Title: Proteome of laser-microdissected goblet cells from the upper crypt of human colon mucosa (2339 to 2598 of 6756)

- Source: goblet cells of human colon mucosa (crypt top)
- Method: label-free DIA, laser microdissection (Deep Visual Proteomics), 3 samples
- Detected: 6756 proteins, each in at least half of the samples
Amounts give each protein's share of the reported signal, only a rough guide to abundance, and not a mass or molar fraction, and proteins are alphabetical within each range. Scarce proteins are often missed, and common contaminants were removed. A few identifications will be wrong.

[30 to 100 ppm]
- A0A0G2JRQ6 – Ig-like domain-containing protein
- ABLIM1
- ACOT9
- ACSM4
- ACTL6A
- ADAR
- AIDA
- AIP
- ALDH1L1
- ALDH4A1
- ALG1
- ALG13
- ANTXR1
- AP3M1
- ARFIP2
- ARHGAP17
- ARHGAP8
- ARHGEF7
- ARL2
- ARL8A
- ASPH
- ATOX1
- ATP6V1F
- AVL9
- B4GALT4
- BCAS2
- BCKDHB
- BCLAF1
- BET1L
- BIRC6
- BNIP1
- BSDC1
- CAPN9
- CAPNS2
- CARS1
- CASK
- CCAR1
- CCS
- CD177
- CD99
- CDC42BPB
- CDC5L
- CHMP1A
- CHMP4A
- CIT
- CKAP5
- COMMD5
- COPS2
- COPS4
- CPSF1
- CSK
- CTBS
- CUL1
- CUL5
- CYB5R1
- CYP2S1
- DBNL
- DBR1
- DCTN4
- DDX42
- DDX46
- DERA
- DNAJC13
- DNASE2
- DOCK7
- DPM1
- DPT
- ECM1
- EFNB1
- EIF2B3
- EIF2B4
- ELAPOR1
- ELP1
- EMC8
- EPB41L4B
- ERBB2
- EXOC2
- F2
- FADD
- FAM107B
- FAM177A1
- FDXR
- FERMT3
- FGA
- FHL2
- FMC1
- FMO5
- FN3K
- FNTA
- FOXRED1
- GABARAPL2
- GALNT5
- GALT
- GAPVD1
- GCC1
- GIT1
- GNAI1
- GOLGA3
- GORASP1
- GRK2
- GSKIP
- GSTA1
- H1-10
- HAGH
- HEBP2
- HIP1R
- HMOX1
- HNRNPH2
- IAH1
- IGF2BP3
- ILK
- IRAK4
- ITPA
- ITPK1
- LAMB1
- LARP4B
- LCLAT1
- LDHD
- LENG9
- LGMN
- LNPEP
- LPCAT4
- LSM4
- LYPLAL1
- MAIP1
- MAP2K1
- MCM6
- MKKS
- MRPL13
- MRPL14
- MRPL9
- MRPS15
- MRPS30
- MT-ND2
- MTA2
- MUC12
- MVD
- MYADM
- MYO5C
- NAA10
- NAT1
- NDUFB7
- NEK9
- NEU1
- NHLRC2
- NID1
- NSUN2
- NUDT4
- NUDT9
- NUP155
- PARVA
- PCNT
- PDK3
- PDXP
- PFAS
- PFDN5
- PIK3C3
- PITPNB
- PKN2
- PKP1
- PLAA
- PLCD1
- PLEKHA7
- PLG
- PLPP2
- POLDIP2
- POLR2H
- PON2
- POTEJ
- PPME1
- PPP1R2
- PPP1R3G
- PPP2R5E
- PPP3R1
- PPP5C
- PRKACB
- PRKCD
- PSMB5
- PSMD10
- PSMF1
- PTER
- PTGR2
- PTP4A2
- PTPN1
- PTRHD1
- QNG1
- RAB13
- RAB43
- RABEP2
- RABIF
- RANGAP1
- RAP2B
- RBM45
- RELA
- REPS1
- RFLNA
- RIC1
- RNASE3
- RNF213
- RNPS1
- RPA2
- RRM2
- RUFY1
- SART3
- SATB2
- SDHD
- SEC24D
- SEC63
- SEPTIN8
- SERPINA3
- SF3B6
- SFXN3
- SGSH
- SGSM3
- SKIC8
- SLAIN2
- SLC12A7
- SLC3A2
- SMARCD2
- SMC3
- SMPD3
- SNX1
- SNX9
- SORL1
- SORT1
- SPECC1
- SPON1
- SRSF10
- SSRP1
- STAT3
- STK26
- STUB1
- STX8
- SUPT16H
- SYNPO
- SYTL2
- TBC1D4
- TEP1
- TMEM126A
- TMEM45B
- TMEM63A
- TMF1
- TOM1
- TOM1L1
- TOP2B
- TP53RK
- TRA2A
- TRAPPC5
- TRIM11
- TUBB2A
- TXLNA
- UBA3
- UBE2I
- UBE3A
- UGGT2
- UGT2A2
- VANGL1
- VPS51
- WDR11
- YBX3